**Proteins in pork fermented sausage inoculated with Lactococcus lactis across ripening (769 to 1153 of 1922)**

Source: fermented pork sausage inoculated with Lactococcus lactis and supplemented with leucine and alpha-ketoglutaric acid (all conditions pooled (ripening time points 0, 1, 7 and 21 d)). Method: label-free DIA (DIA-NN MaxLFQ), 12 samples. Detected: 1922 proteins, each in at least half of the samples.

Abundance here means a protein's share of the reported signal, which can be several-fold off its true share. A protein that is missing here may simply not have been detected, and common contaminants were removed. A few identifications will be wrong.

small monomeric GTPase (RAP1A): 20 ppm; Dehydrogenase/reductase SDR family member 7C (DHRS7C): 20 ppm; Cathepsin D (CTSD): 20 ppm; ARMET N-terminal domain-containing protein (FAM107B): 20 ppm; Small ribosomal subunit protein eS19 (RPS19): 20 ppm; Phosphoglycerate mutase (PGAM1): 20 ppm; Microtubule-associated protein (MAPT): 20 ppm; FYVE and coiled-coil domain autophagy adaptor 1 (FYCO1): 20 ppm; Tenascin XB (TNXB): 20 ppm; U6 snRNA-associated Sm-like protein LSm3 (LSM3): 20 ppm; Proline rich 33 (PRR33): 20 ppm; Ribulose-phosphate 3-epimerase (RPE): 20 ppm; Carbonic anhydrase (CA5B): 20 ppm; Perilipin 1 (PLIN1): 19 ppm; Calponin-1 (CNN1): 19 ppm, found in 11 of 12; Lamin-B2 (LMNB2): 19 ppm; Homer protein homolog 1 (HOMER1): 19 ppm; CD34 molecule (CD34): 19 ppm; Myosin-11 (MYH11): 19 ppm; CD9 antigen (CD9): 19 ppm; Ig-like domain-containing protein (A0A286ZXI4): 19 ppm; Very-long-chain 3-oxoacyl-CoA reductase (HSD17B12): 19 ppm; Guided entry of tail-anchored proteins factor 3, ATPase (GET3): 19 ppm; Transgelin (TAGLN2): 19 ppm; S-(hydroxymethyl)glutathione dehydrogenase (ADH5): 19 ppm; Alpha-L-fucosidase (FUCA1): 19 ppm; Syntaxin-7 (STX7): 19 ppm.
Dynactin subunit 3 (DCTN3): 19 ppm, found in 11 of 12; T-complex protein 1 subunit epsilon (CCT5): 19 ppm; Kinectin 1 (KTN1): 19 ppm; T-complex protein 1 subunit alpha (TCP1): 19 ppm; 14 kDa phosphohistidine phosphatase (PHPT1): 19 ppm; Polyadenylate-binding protein-interacting protein 1 (PAIP1): 19 ppm; NHL repeat-containing protein 2 (NHLRC2): 19 ppm; Bifunctional phosphoribosylaminoimidazole carboxylase/phosphoribosylaminoimidazole succinocarboxamide synthetase (PAICS): 18 ppm; DnaJ homolog subfamily C member 7 (DNAJC7): 18 ppm; Glypican-1 (GPC1): 18 ppm; Major vault protein (MVP): 18 ppm; Synaptotagmin binding cytoplasmic RNA interacting protein (SYNCRIP): 18 ppm; Glucose-6-phosphate 1-dehydrogenase (G6PD): 18 ppm; Lectin, mannose binding 2 (LMAN2): 18 ppm; DDAH family member 2, ADMA-independent (DDAH2): 18 ppm; Eukaryotic translation initiation factor 3 subunit H (EIF3H): 18 ppm; 26S proteasome regulatory subunit 10B (PSMC6): 18 ppm, found in 10 of 12; Uroporphyrinogen decarboxylase (UROD): 18 ppm; Protein MIX23 (MIX23): 18 ppm; Elongin-B (ELOB): 18 ppm; Xaa-Pro aminopeptidase 1 (XPNPEP1): 18 ppm; Thioredoxin domain-containing protein 12 (TXNDC12): 18 ppm; COP9 signalosome complex subunit 6 (COPS6): 18 ppm; Glutaredoxin 3 (GLRX3): 18 ppm; Ribosome-binding protein 1 (RRBP1): 18 ppm; Fibronectin type III and SPRY domain-containing protein 2 (FSD2): 18 ppm; inorganic diphosphatase (PPA2): 18 ppm.
Ubiquitin carboxyl-terminal hydrolase (USP5): 18 ppm; Sarcoglycan alpha (SGCA): 18 ppm; Synaptojanin-2-binding protein (SYNJ2BP): 18 ppm; Glutathione S-transferase (A0A287ADR1): 17 ppm; Catechol O-methyltransferase (COMT): 17 ppm; Phosphatidylethanolamine binding protein 4 (PEBP4): 17 ppm; GrpE protein homolog (GRPEL1): 17 ppm, found in 10 of 12; Protein arginine N-methyltransferase 5 (PRMT5): 17 ppm; Calcyclin-binding protein (CACYBP): 17 ppm; Membrane-associated progesterone receptor component 1 (PGRMC1): 17 ppm; Superoxide dismutase (SOD3): 17 ppm; Enolase (eno_2) from Lactococcus lactis: 17 ppm; Alpha-endosulfine (ENSA): 17 ppm; ATPase inhibitor, mitochondrial (ATP5IF1): 17 ppm; Potassium channel tetramerization domain containing 12 (KCTD12): 17 ppm; 2-oxoglutarate dehydrogenase complex component E1 (OGDH): 17 ppm; Carnosine synthase 1 (CARNS1): 17 ppm; Transmembrane emp24 domain-containing protein 10 (TMED10): 17 ppm; Myosin light chain kinase, smooth muscle (MYLK): 17 ppm; Tetratricopeptide repeat protein 1 (TTC1): 17 ppm; Serine/threonine-protein phosphatase (PPP1CA): 17 ppm; Pyruvate dehydrogenase E1 component subunit alpha, somatic form, mitochondrial (PDHA1): 17 ppm; Tropomodulin 3 (TMOD3): 17 ppm; Large ribosomal subunit protein uL23 (RPL23A): 17 ppm; Adenylyl cyclase-associated protein (CAP1): 17 ppm; Na(+)/H(+) exchange regulatory cofactor NHE-RF (NHERF1): 17 ppm; Leucine-rich repeat-containing protein 59 (LRRC59): 17 ppm.
Serpin domain-containing protein (LOC396684): 17 ppm; Glycylpeptide N-tetradecanoyltransferase (NMT1): 17 ppm; PRA1 family protein 3 (ARL6IP5): 17 ppm; U6 snRNA-associated Sm-like protein LSm8 (LSM8): 17 ppm; Melanoma inhibitory activity protein 2 (MIA2): 16 ppm; Acyl-coenzyme A thioesterase 13 (ACOT13): 16 ppm; Succinate dehydrogenase [ubiquinone] iron-sulfur subunit, mitochondrial (SDHB): 16 ppm; Ubiquinol-cytochrome c reductase, Rieske iron-sulfur polypeptide 1 (UQCRFS1): 16 ppm; Kelch-like protein 31 (KLHL31): 16 ppm; Tyrosine 3-monooxygenase/tryptophan 5-monooxygenase activation protein eta (YWHAH): 16 ppm; Acyl-CoA binding domain containing 7 (ACBD7): 16 ppm; Metadherin (MTDH): 16 ppm; EH domain containing 1 (EHD1): 16 ppm; protein disulfide-isomerase (CRELD1): 16 ppm; Sodium/potassium-transporting ATPase subunit alpha-2 (ATP1A2): 16 ppm; Casein kinase II subunit alpha (CSNK2A1): 16 ppm; Serine/threonine-protein phosphatase (PPP1CC): 16 ppm; Sugar phosphate phosphatase (ARMT1): 16 ppm; Phospholipid hydroperoxide glutathione peroxidase (GPX4): 16 ppm; Isoaspartyl peptidase/L-asparaginase (ASRGL1): 16 ppm; Cell division control protein 42 homolog (CDC42): 16 ppm; Ras homolog family member A (RHOA): 16 ppm; Transferrin receptor protein 1 (TFRC): 16 ppm; NFU1 iron-sulfur cluster scaffold homolog, mitochondrial (NFU1): 16 ppm; Serine/arginine-rich splicing factor 3 (SRSF3): 16 ppm; D-aminoacyl-tRNA deacylase (DTD1): 16 ppm; Mitochondrial import inner membrane translocase subunit (TIMM8B): 16 ppm.
Junctophilin (JPH1): 16 ppm; CD44 antigen (CD44): 16 ppm; Protein phosphatase 1 regulatory subunit 14 (PPP1R14C): 16 ppm; UBA domain containing 1 (UBAC1): 16 ppm; Density-regulated protein (DENR): 16 ppm; Sorting nexin-2 (SNX2): 15 ppm; Glutamine amidotransferase class 1 domain containing 3 (GATD3): 15 ppm; EF-hand domain family member D2 (EFHD2): 15 ppm; Transforming acidic coiled-coil containing protein 2 (TACC2): 15 ppm; Calpain-2 catalytic subunit (CAPN2): 15 ppm; Coiled-coil-helix-coiled-coil-helix domain containing 3 (CHCHD3): 15 ppm; Electron transfer flavoprotein subunit beta (ETFB): 15 ppm; Myocilin (MYOC): 15 ppm; Proteasomal ATPase-associated factor 1 (PAAF1): 15 ppm; 26S proteasome non-ATPase regulatory subunit 2 (PSMD2): 15 ppm; Beta-sarcoglycan (SGCB): 15 ppm; Syncoilin isoform 1 (SYNC): 15 ppm; Nipsnap homolog 2 (NIPSNAP2): 15 ppm; Mitochondrial 2-oxoglutarate/malate carrier protein (SLC25A11): 15 ppm; Protein farnesyltransferase subunit beta (FNTB): 15 ppm; Synaptopodin (SYNPO): 15 ppm; Mesencephalic astrocyte derived neurotrophic factor (MANF): 15 ppm; Collagen type IV alpha 2 chain (COL4A2): 15 ppm; Pancreatic alpha-amylase (AMY2): 15 ppm; Monocyte differentiation antigen CD14 (CD14): 15 ppm; 26S proteasome regulatory subunit 6A (PSMC3): 15 ppm; Inter-alpha-trypsin inhibitor heavy chain H4 (ITIH4): 15 ppm.
CYFIP related Rac1 interactor B (CYRIB): 15 ppm, found in 11 of 12; Flotillin (FLOT2): 15 ppm; E3 ubiquitin-protein ligase HUWE1 (HUWE1): 15 ppm; Protein LZIC (LZIC): 15 ppm; Elongation factor 1-gamma (EEF1G): 15 ppm; Periostin (POSTN): 15 ppm; Phosducin-like protein 3 (PDCL3): 15 ppm; Ig-like domain-containing protein (A0A287BH28): 15 ppm; NEDD8-conjugating enzyme UBC12 (UBE2M): 15 ppm; Apoptosis and caspase activation inhibitor (AVEN): 15 ppm; 26S proteasome non-ATPase regulatory subunit 4 (PSMD4): 15 ppm; Ornithine aminotransferase, mitochondrial (OAT): 15 ppm; Mitochondrial import inner membrane translocase subunit (TIMM8A): 15 ppm; Ras-related protein Rab-21 (RAB21): 15 ppm; small monomeric GTPase (RAB5C): 15 ppm; 26S proteasome regulatory subunit 7 (PSMC2): 15 ppm; Proteasome subunit beta (PSMB9): 15 ppm; COP9 signalosome subunit 7A (COPS7A): 15 ppm, found in 11 of 12; Glucosamine-6-phosphate isomerase (GNPDA1): 15 ppm; Acid sphingomyelinase-like phosphodiesterase 3b (SMPDL3B): 15 ppm; Muscle-restricted coiled-coil protein (CAVIN4): 15 ppm; Nuclear migration protein nudC (NUDC): 14 ppm; Serine/threonine-protein phosphatase (PPP3CB): 14 ppm; small monomeric GTPase (RAB11B): 14 ppm; COP9 signalosome subunit 8 (COPS8): 14 ppm; Tubulin polymerization-promoting protein family member 3 (TPPP3): 14 ppm; Heterochromatin protein 1 (CBX1): 14 ppm.
Voltage-dependent L-type calcium channel subunit alpha (CACNA1S): 14 ppm; Caldesmon 1 (CALD1): 14 ppm; Protein archease (ZBTB8OS): 14 ppm; Telethonin (TCAP): 14 ppm; Ethylmalonyl-CoA decarboxylase (ECHDC1): 14 ppm; Serine/threonine-protein phosphatase PGAM5, mitochondrial (PGAM5): 14 ppm; Small ribosomal subunit protein eS28 (RPS28): 14 ppm; Ubiquitin carboxyl-terminal hydrolase (USP14): 14 ppm; 60S ribosomal protein L7a (RPL7A): 14 ppm; MOB family member 4, phocein (MOBKL3): 14 ppm, found in 11 of 12; 6-phosphogluconate dehydrogenase, decarboxylating (PGD): 14 ppm; Plasma membrane calcium-transporting ATPase 1 (ATP2B1): 14 ppm; Fibronectin (FN1): 14 ppm; BCL2 like 13 (BCL2L13): 14 ppm; Xin actin binding repeat containing 2 (XIRP2): 14 ppm; Eukaryotic translation initiation factor 3 subunit K (EIF3K): 14 ppm, found in 11 of 12; Protein farnesyltransferase/geranylgeranyltransferase type-1 subunit alpha (FNTA): 14 ppm; Phenazine biosynthesis like protein domain containing (PBLD): 14 ppm; Eukaryotic translation initiation factor 4H (EIF4H): 14 ppm; AP complex subunit beta (AP2B1): 14 ppm; Glycogen [starch] synthase (GYS1): 14 ppm; Kelch like family member 40 (KLHL40): 14 ppm; Phospholipase B-like (PLBD1): 14 ppm; 40S ribosomal protein S8 (RPS8): 14 ppm; Cytochrome c oxidase subunit 2 (MT-CO2): 14 ppm; peptidylprolyl isomerase (FKBP4): 13 ppm; Coiled-coil domain containing 6 (CCDC6): 13 ppm.
Solute carrier family 25 member 12 (SLC25A12): 13 ppm; 5'-nucleotidase (NT5C3A): 13 ppm; Leucyl-cystinyl aminopeptidase (LNPEP): 13 ppm; Methylcrotonyl-CoA carboxylase subunit 1 (MCCC1): 13 ppm; NSF attachment protein alpha (NAPA): 13 ppm; NADH dehydrogenase [ubiquinone] 1 beta subcomplex subunit 10 (NDUFB10): 13 ppm; T-complex protein 1 subunit eta (CCT7): 13 ppm; Collagen alpha-1(XVIII) chain (COL18A1): 13 ppm; Dihydrolipoamide acetyltransferase component of pyruvate dehydrogenase complex (PDHX): 13 ppm; Agrin (AGRN): 13 ppm; SHSP domain-containing protein (CFAP68): 13 ppm; Large ribosomal subunit protein uL10 (RPLP0): 13 ppm; Solute carrier family 16 member 3 (SLC16A3): 13 ppm; Complement factor I (CFI): 13 ppm; Isocitrate dehydrogenase (IDH3B): 13 ppm, found in 10 of 12; Desmoplakin (DSP): 13 ppm; 3'(2'),5'-bisphosphate nucleotidase 1 (BPNT1): 13 ppm; Isobutyryl-CoA dehydrogenase, mitochondrial (ACAD8): 13 ppm, found in 11 of 12; Trifunctional enzyme subunit beta, mitochondrial (HADHB): 13 ppm; Aldehyde dehydrogenase family 3 member A2 (ALDH3A2): 13 ppm; Glucosamine 6-phosphate N-acetyltransferase (GNPNAT1): 13 ppm; Calcium/calmodulin-dependent protein kinase type II subunit delta (CAMK2D): 13 ppm; NADH dehydrogenase [ubiquinone] 1 alpha subcomplex subunit 7 (NDUFA7): 13 ppm; Heteroous nuclear ribonucleoprotein D (HNRNPD): 13 ppm; Stathmin (STMN1): 13 ppm; NADH dehydrogenase [ubiquinone] iron-sulfur protein 5 (NDUFS5): 13 ppm; Inter-alpha-trypsin inhibitor heavy chain H3 (ITIH3): 13 ppm.
Adenosine deaminase (ADA): 13 ppm; Laminin subunit alpha-5 (LAMA5): 13 ppm; Latexin (LXN): 13 ppm; ERO1-like protein alpha (ERO1A): 13 ppm; Alpha-2-glycoprotein 1, zinc-binding (AZGP1): 13 ppm; Coiled-coil domain-containing protein 25 (CCDC25): 13 ppm; LIM and calponin homology domains 1 (LIMCH1): 13 ppm; Tryptophan--tRNA ligase, cytoplasmic (WARS1): 13 ppm, found in 10 of 12; T-complex protein 1 subunit delta (CCT4): 13 ppm; Chromosome 9 C11orf54 homolog (C9H11orf54): 13 ppm; Small COPII coat GTPase SAR1B (SAR1B): 13 ppm; Ras-related protein Rab-18 (RAB18): 12 ppm; Dystrobrevin (DTNA): 12 ppm; Proline-rich basic protein 1 (PROB1): 12 ppm; Large ribosomal subunit protein eL31 (RPL31): 12 ppm; Ran guanine nucleotide release factor (RANGRF): 12 ppm; Heat shock protein beta-8 (HSPB8): 12 ppm; MYC binding protein (MYCBP): 12 ppm, found in 11 of 12; Eukaryotic translation initiation factor 3 subunit F (EIF3F): 12 ppm, found in 6 of 12; 6-phosphogluconolactonase (PGLS): 12 ppm; Protein canopy homolog 3 (CNPY3): 12 ppm; NADH dehydrogenase [ubiquinone] 1 beta subcomplex subunit 8, mitochondrial (NDUFB8): 12 ppm; CD5 molecule like (CD5L): 12 ppm; PITH domain-containing protein 1 (PITHD1): 12 ppm; Prohibitin (PHB1): 12 ppm; Collagen alpha-1(XII) chain (COL12A1): 12 ppm; Alpha-L-fucosidase (FUCA2): 12 ppm.
Chloride intracellular channel protein (CLIC1): 12 ppm; Pyruvate kinase (pyk) from Lactococcus lactis: 12 ppm, found in 10 of 12; Multiple coagulation factor deficiency 2, ER cargo receptor complex subunit (MCFD2): 12 ppm; Optineurin (OPTN): 12 ppm; Heat shock factor-binding protein 1 (HSBP1): 12 ppm; Ras-related protein Rab-14 (RAB14): 12 ppm; Clathrin light chain (CLTA): 12 ppm; Arylsulfatase A (ARSA): 12 ppm; Small ubiquitin-related modifier 1 (SUMO1): 12 ppm; Tripartite motif-containing protein 54 (TRIM54): 12 ppm; AU RNA binding methylglutaconyl-CoA hydratase (AUH): 12 ppm; Coiled-coil domain-containing protein 43 (CCDC43): 12 ppm; Large ribosomal subunit protein eL18 (RPL18): 12 ppm; MHC class I antigen (SLA-1): 12 ppm; Interleukin enhancer binding factor 3 (ILF3): 12 ppm; Complement C4A (Rodgers blood group) (C4A): 12 ppm; glutathione peroxidase (GPX3): 12 ppm; Moesin (MSN): 12 ppm; small monomeric GTPase (RAP1B): 12 ppm; Mitochondrial amidoxime reducing component 2 (MTARC2): 12 ppm; Polysaccharide biosynthesis domain containing 1 (PBDC1): 12 ppm, found in 11 of 12; Neural cell adhesion molecule 1 (NCAM1): 12 ppm; Glutaredoxin-1 (GLRX): 12 ppm; Eukaryotic elongation factor 2 kinase (EEF2K): 12 ppm; LDL receptor related protein 1 (A0A4X1W843): 11 ppm, found in 11 of 12; Aldehyde dehydrogenase 1A1 (ALDH1A1): 11 ppm; D-3-phosphoglycerate dehydrogenase (PHGDH): 11 ppm.
Afamin (AFM): 11 ppm; Carboxypeptidase B2 (CPB2): 11 ppm; Immunoglobulin binding protein 1 (IGBP1): 11 ppm; Retinol-binding protein 4 (RBP4): 11 ppm; Small ribosomal subunit protein uS4 (RPS9): 11 ppm; Asparagine--tRNA ligase, cytoplasmic (NARS1): 11 ppm; Deoxyhypusine hydroxylase (DOHH): 11 ppm, found in 11 of 12; Reticulocalbin-3 (RCN3): 11 ppm; small monomeric GTPase (HRAS): 11 ppm; Delta-aminolevulinic acid dehydratase (ALAD): 11 ppm; Phosphopentomutase (deoB) from Lactococcus lactis: 11 ppm, found in 10 of 12; Collagen type IV alpha 5 chain (COL4A1): 11 ppm; Eukaryotic translation initiation factor 2 subunit 2 (EIF2S2): 11 ppm; Elongation factor 1-alpha (EEF1A1): 11 ppm, found in 11 of 12; Ubiquitin carboxyl-terminal hydrolase (MINDY1): 11 ppm; Mitochondrial import inner membrane translocase subunit (TIMM13): 11 ppm; Apoptosis-inducing factor 1, mitochondrial (AIFM1): 11 ppm; Lysosomal acid glucosylceramidase (GBA1): 11 ppm; Aspartyl aminopeptidase (DNPEP): 11 ppm; Complement C1q C chain (C1QC): 11 ppm; IST1 homolog (IST1): 11 ppm; Kinesin light chain (KLC1): 11 ppm, found in 11 of 12; Beta-1-syntrophin (SNTB1): 11 ppm; Ubiquitin domain-containing protein UBFD1 (UBFD1): 11 ppm; Protein FAM162A (FAM162A): 11 ppm; Ornithine carbamoyltransferase (argF) from Lactococcus lactis: 11 ppm; Ras suppressor protein 1 (RSU1): 11 ppm.
Alpha-2-macroglobulin receptor-associated protein (LRPAP1): 11 ppm; N-acetylglucosamine-6-sulfatase (GNS): 11 ppm; Ribonuclease 4 (RNASE4): 11 ppm; COP9 signalosome complex subunit 5 (COPS5): 11 ppm; MHC class II histocompatibility antigen SLA-DRB1 (LA-DRB-d): 11 ppm; Insulin-like growth factor-binding protein 5 (IGFBP5): 11 ppm; U6 snRNA-associated Sm-like protein LSm2 (LSM2): 11 ppm; Acidic leucine-rich nuclear phosphoprotein 32 family member (ANP32E): 11 ppm; Serine/threonine-protein kinase WNK1 (WNK1): 11 ppm; Phosphoglucomutase 2 (PGM2): 11 ppm; Large ribosomal subunit protein uL18 (RPL5): 11 ppm; Nardilysin (NRDC): 10 ppm; Small ribosomal subunit protein eS1 (RPS3A): 10 ppm; Large ribosomal subunit protein uL15 (RPL27A): 10 ppm; Islet cell autoantigen 1 (ICA1): 10 ppm; 26S proteasome non-ATPase regulatory subunit 5 (PSMD5): 10 ppm, found in 11 of 12; CD99 antigen (A0A8W4FHP1): 10 ppm; Basic leucine zipper and W2 domains 1 (BZW1): 10 ppm, found in 11 of 12; Queuosine 5'-phosphate N-glycosylase/hydrolase (QNG1): 10 ppm; Glutathione synthetase (GSS): 10 ppm; Eukaryotic translation initiation factor 4 gamma 2 (EIF4G2): 10 ppm, found in 11 of 12; Microfibril associated protein 5 (MFAP5): 10 ppm; Nuclear pore glycoprotein p62 (NUP62): 10 ppm; Large ribosomal subunit protein uL29 (RPL35): 10 ppm; ATP-citrate synthase (ACLY): 10 ppm; Oligoribonuclease, mitochondrial (REXO2): 10 ppm; Succinate--CoA ligase [ADP/GDP-forming] subunit alpha, mitochondrial (SUCLG1): 10 ppm, found in 11 of 12.
CDV3 homolog (CDV3): 10 ppm; Dermatopontin (DPT): 10 ppm, found in 9 of 12; Hypoxia up-regulated protein 1 (HYOU1): 10 ppm; Latent-transforming growth factor beta-binding protein 4 (LTBP4): 10 ppm; LIM and cysteine-rich domains protein 1 (LMCD1): 10 ppm; Maltase-glucoamylase (MGAM): 10 ppm; UBC core domain-containing protein (A0A5G2QZC6): 10 ppm; Eukaryotic translation initiation factor 2 subunit 1 (EIF2S1): 10 ppm; Solute carrier family 37 member 4 (SLC37A4): 10 ppm; Myogenesis-regulating glycosidase (MYORG): 10 ppm; Carboxypeptidase (CTSA): 10 ppm; Ribosome maturation protein SBDS (SBDS): 10 ppm; Peptidyl-prolyl cis-trans isomerase D (PPID): 10 ppm; E2 ubiquitin-conjugating enzyme (UBE2R2): 10 ppm; Dipeptidyl peptidase 2 (DPP7): 10 ppm; Cullin associated and neddylation dissociated 2 (putative) (CAND2): 10 ppm; Ubiquilin 2 (UBQLN2): 10 ppm; Magnesium-dependent phosphatase 1 (MDP1): 10 ppm; Far upstream element-binding protein 2 (KHSRP): 10 ppm; Gamma-glutamylcyclotransferase (GGCT): 10 ppm; VPS37C subunit of ESCRT-I (VPS37C): 9.9 ppm; Stromal interaction molecule 1 (STIM1): 9.9 ppm; Early endosome antigen 1 (EEA1): 9.9 ppm; Kinesin-like protein (KIF5B): 9.9 ppm; 2-aminoethanethiol dioxygenase (ADO): 9.9 ppm; 5'-nucleotidase domain-containing protein 1 (NT5DC1): 9.9 ppm; Integrin alpha-V (ITGAV): 9.8 ppm.
ERI1 exoribonuclease family member 3 (ERI3): 9.8 ppm; Small ribosomal subunit protein uS13 (RPS18): 9.8 ppm; Amine oxidase (LOC110256000): 9.8 ppm; EGF containing fibulin extracellular matrix protein 1 (EFEMP1): 9.8 ppm; MAP7 domain containing 1 (MAP7D1): 9.8 ppm; Mitochondrial adenyl nucleotide antiporter SLC25A24 (SLC25A24): 9.8 ppm; Scavenger receptor class B member 2 (SCARB2): 9.8 ppm; Uncharacterized protein (LRRFIP1): 9.7 ppm; Apolipoprotein F (ApoN): 9.7 ppm; Dynactin subunit 1 (DCTN1): 9.7 ppm; Lysosome-associated membrane glycoprotein 1 (LAMP1): 9.7 ppm; Fetuin B (FETUB): 9.6 ppm; Alpha-mannosidase (MAN2B1): 9.6 ppm; Adenylosuccinate lyase (ADSL): 9.6 ppm; cAMP-dependent protein kinase catalytic subunit alpha (PRKACA): 9.6 ppm, found in 10 of 12; cAMP-dependent protein kinase type I-alpha regulatory subunit (PRKAR1A): 9.6 ppm; 26S proteasome non-ATPase regulatory subunit 13 (PSMD13): 9.6 ppm; Alpha-galactosidase (NAGA): 9.6 ppm; EH domain binding protein 1 like 1 (EHBP1L1): 9.5 ppm; hydroxymethylglutaryl-CoA lyase (HMGCL): 9.5 ppm; Uncharacterized protein (LOC110255331): 9.5 ppm; Cytochrome b-c1 complex subunit 8 (UQCRQ): 9.5 ppm; COP9 signalosome complex subunit 3 (COPS3): 9.5 ppm; KDEL motif-containing protein 2 (POGLUT3): 9.5 ppm; Myomesin-3 (MYOM3): 9.5 ppm; Deoxyribonuclease TATDN1 (TATDN1): 9.4 ppm; Serpin domain-containing protein (LOC106504547): 9.4 ppm.
Methylosome subunit pICln (CLNS1A): 9.4 ppm, found in 7 of 12; Cytochrome b-c1 complex subunit 7 (UQCRB): 9.4 ppm; Platelet-activating factor acetylhydrolase IB subunit alpha2 (PAFAH1B2): 9.4 ppm; Alpha-1-syntrophin (SNTA1): 9.4 ppm; Mitochondrial pyruvate carrier (MPC2): 9.4 ppm; Small ribosomal subunit protein eS12 (RPS12): 9.3 ppm; Cathepsin Z (CTSZ): 9.3 ppm.